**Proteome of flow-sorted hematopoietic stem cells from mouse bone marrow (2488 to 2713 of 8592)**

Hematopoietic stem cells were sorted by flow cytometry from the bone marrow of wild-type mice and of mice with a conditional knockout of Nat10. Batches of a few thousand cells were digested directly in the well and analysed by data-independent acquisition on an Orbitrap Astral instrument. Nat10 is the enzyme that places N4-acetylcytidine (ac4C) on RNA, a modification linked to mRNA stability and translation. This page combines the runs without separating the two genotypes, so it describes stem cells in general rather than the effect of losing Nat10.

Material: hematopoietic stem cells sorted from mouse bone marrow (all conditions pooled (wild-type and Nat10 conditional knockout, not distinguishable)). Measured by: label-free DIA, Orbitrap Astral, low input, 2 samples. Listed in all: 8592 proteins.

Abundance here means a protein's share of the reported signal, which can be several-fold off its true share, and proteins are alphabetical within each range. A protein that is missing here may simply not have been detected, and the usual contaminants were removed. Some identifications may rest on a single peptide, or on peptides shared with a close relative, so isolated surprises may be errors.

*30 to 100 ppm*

| gene | accession |
| --- | --- |
| Abi2 | P62484 |
| Acaa1a | Q921H8 |
| Acat2 | Q8CAY6 |
| Acox3 | Q9EPL9 |
| Acp2 | P24638 |
| Acsl4 | Q9QUJ7 |
| Adam10 | O35598 |
| Adh1 | P00329 |
| Adi1 | Q99JT9 |
| Adissp | Q9D1K7 |
| Ago1 | Q8CJG1 |
| Aimp1 | P31230 |
| Aldh1l1 | Q8R0Y6 |
| Aldh3a2 | P47740 |
| Alg12 | Q8VDB2 |
| Amfr | Q9R049 |
| Anapc1 | P53995 |
| Ankra2 | Q99PE2 |
| Aqp1 | Q02013 |
| Arap1 | Q4LDD4 |
| Arf5 | P84084 |
| Arfip1 | G5E8V9 |
| Atl3 | Q91YH5 |
| Atp2c1 | Q80XR2 |
| Atp8a1 | P70704 |
| Aurkb | O70126 |
| Bag5 | Q8CI32 |
| Bcs1l | Q9CZP5 |
| Bola1 | Q9D8S9 |
| Calcrl | Q9R1W5 |
| Ccdc22 | Q9JIG7 |
| Chmp2b | Q8BJF9 |
| Clcc1 | Q99LI2 |
| Clybl | Q8R4N0 |
| Cmtr1 | Q9DBC3 |
| Coasy | Q9DBL7 |
| Commd3 | Q63829 |
| Cpne2 | P59108 |
| Cryzl1 | Q921W4 |
| Csnk2a1 | Q60737 |
| Csnk2a2 | O54833 |
| Cul4a | Q3TCH7 |
| Cwc22 | Q8C5N3 |
| Cybc1 | Q3TYS2 |
| Ddx19a | Q61655 |
| Ddx50 | Q99MJ9 |
| Ddx51 | Q6P9R1 |
| Derpc | P0CG14 |
| Dgkz | Q80UP3 |
| Dhx30 | Q99PU8 |
| Dnmt3a | O88508 |
| Dock11 | A2AF47 |
| Dock6 | Q8VDR9 |
| Dync1i2 | O88487 |
| Eea1 | Q8BL66 |
| Eef1e1 | Q9D1M4 |
| Eif2ak2 | Q03963 |
| Emb | P21995 |
| Emsy | Q8BMB0 |
| Enoph1 | Q8BGB7 |
| Enpp5 | Q9EQG7 |
| Erbin | Q80TH2 |
| Exog | Q8C163 |
| Far1 | Q922J9 |
| Fech | P22315 |
| Fis1 | Q9CQ92 |
| Fkbp10 | Q61576 |
| Fkbp15 | Q6P9Q6 |
| Fli1 | P26323 |
| Fmr1 | P35922 |
| Fndc3a | Q8BX90 |
| Ftsj3 | Q9DBE9 |
| Galk2 | Q68FH4 |
| Gemin2 | Q9CQQ4 |
| Gfus | P23591 |
| Gimap1 | P70224 |
| Glipr2 | Q9CYL5 |
| Gmppb | Q8BTZ7 |
| Golim4 | Q8BXA1 |
| Gpaa1 | Q9WTK3 |
| Gpld1 | O70362 |
| Gtpbp1 | O08582 |
| Heatr3 | Q8BQM4 |
| Hic2 | Q9JLZ6 |
| Hook3 | Q8BUK6 |
| Hp | Q61646 |
| Htatip2 | Q9Z2G9 |
| Htatsf1 | Q8BGC0 |
| Huwe1 | Q7TMY8 |
| Inpp1 | P49442 |
| Itpa | Q9D892 |
| Kif1b | Q60575 |
| Larp4 | Q8BWW4 |
| Lgmn | O89017 |
| Lmf1 | Q3U3R4 |
| Lpp | Q8BFW7 |
| LRWD1 | Q8BUI3 |
| Map7d1 | A2AJI0 |
| Mbd3 | Q9Z2D8 |
| Mcts1 | Q9DB27 |
| Mdc1 | Q5PSV9 |
| Mdp1 | Q9D967 |
| Meis1 | Q60954 |
| Mfn1 | Q811U4 |
| Mgat5 | Q8R4G6 |
| Mlkl | Q9D2Y4 |
| Mmtag2 | Q99LX5 |
| Morc3 | F7BJB9 |
| Mphosph8 | Q3TYA6 |
| Mrpl17 | Q9D8P4 |
| Mrpl4 | Q9DCU6 |
| Mrpl55 | Q9CZ83 |
| Mrps15 | Q9DC71 |
| Mrps21 | P58059 |
| Myo6 | Q64331 |
| Myzap | Q3UIJ9 |
| Naa10 | Q9QY36 |
| Naa15 | Q80UM3 |
| Nae1 | Q8VBW6 |
| Naxd | Q9CZ42 |
| Naxe | Q8K4Z3 |
| Nbn | Q9R207 |
| Nckap1 | P28660 |
| Ncstn | P57716 |
| Ndufaf7 | Q9CWG8 |
| Ndufb7 | Q9CR61 |
| Nek9 | Q8K1R7 |
| Nmrk1 | Q91W63 |
| Nmt1 | O70310 |
| Nob1 | Q8BW10 |
| Nol9 | Q3TZX8 |
| Nop14 | Q8R3N1 |
| Nptn | P97300 |
| Numb | Q9QZS3 |
| Nvl | Q9DBY8 |
| Os9 | Q8K2C7 |
| Palld | Q9ET54 |
| Pals2 | Q9JLB0 |
| Pam16 | Q9CQV1 |
| Papss2 | O88428 |
| Pc | Q05920 |
| Pgm2l1 | Q8CAA7 |
| Plbd1 | Q8VCI0 |
| Plbd2 | Q3TCN2 |
| Pnpo | Q91XF0 |
| Pofut2 | Q8VHI3 |
| Poglut2 | Q9JHP7 |
| Ppie | Q9QZH3 |
| Ppil4 | Q9CXG3 |
| Ppme1 | Q8BVQ5 |
| Ppp1r2 | Q9DCL8 |
| Ppp3r1 | Q63810 |
| Prim1 | P20664 |
| Prim2 | P33610 |
| Psmb10 | O35955 |
| Psmg1 | Q9JK23 |
| Ptcd3 | Q14C51 |
| Pum1 | Q80U78 |
| Pym1 | Q8CHP5 |
| Rab4b | Q91ZR1 |
| Rabif | Q91X96 |
| Rap1gds1 | E9Q912 |
| Rassf2 | Q8BMS9 |
| Rbm26 | Q6NZN0 |
| Rbm7 | Q9CQT2 |
| Recql4 | Q75NR7 |
| Rgs10 | Q9CQE5 |
| Rif1 | Q6PR54 |
| Rp2 | Q9EPK2 |
| Rprd2 | Q6NXI6 |
| Rtn3 | Q9ES97 |
| Rufy1 | Q8BIJ7 |
| Sap130 | Q8BIH0 |
| Scfd2 | Q8BTY8 |
| Scly | Q9JLI6 |
| Senp3 | Q9EP97 |
| Sfxn2 | Q925N2 |
| Sh3bp1 | P55194 |
| Sipa1 | P46062 |
| Slc12a9 | Q99MR3 |
| Slc22a3 | Q9WTW5 |
| Slc25a21 | Q8BZ09 |
| Slc26a11 | Q80ZD3 |
| Slc37a2 | Q9WU81 |
| Slc4a1 | P04919 |
| Smarcd1 | Q61466 |
| Snap29 | Q9ERB0 |
| Snx12 | O70493 |
| Snx18 | Q91ZR2 |
| Snx27 | Q3UHD6 |
| Sparc | P07214 |
| Srbd1 | Q497V5 |
| Stk24 | Q99KH8 |
| Stk3 | Q9JI10 |
| Stoml2 | Q99JB2 |
| Syne1 | Q6ZWR6 |
| Sytl4 | Q9R0Q1 |
| Taf12 | Q8VE65 |
| Taf6 | Q62311 |
| Taf9b | Q6NZA9 |
| Tex264 | E9Q137 |
| Timm17a | Q9Z0V8 |
| Tmem126a | Q9D8Y1 |
| Tmem160 | Q9D938 |
| Tmem176b | Q9R1Q6 |
| Tmem201 | A2A8U2 |
| Tnfaip2 | Q61333 |
| Trim33 | Q99PP7 |
| Tsg101 | Q61187 |
| Txlna | Q6PAM1 |
| Ubap2 | Q91VX2 |
| Ubl4a | P21126 |
| Uck1 | P52623 |
| Unc13d | B2RUP2 |
| Vac14 | Q80WQ2 |
| Vasp | P70460 |
| Vmp1 | Q99KU0 |
| Vnn1 | Q9Z0K8 |
| Vps11 | Q91W86 |
| Vps16 | Q920Q4 |
| Xpo5 | Q924C1 |
| Zc3h13 | E9Q784 |
| Zc3h14 | Q8BJ05 |
| Zc3hc1 | Q80YV2 |
| Znf22 | Q9ERU3 |
| Znf280c | Q6P3Y5 |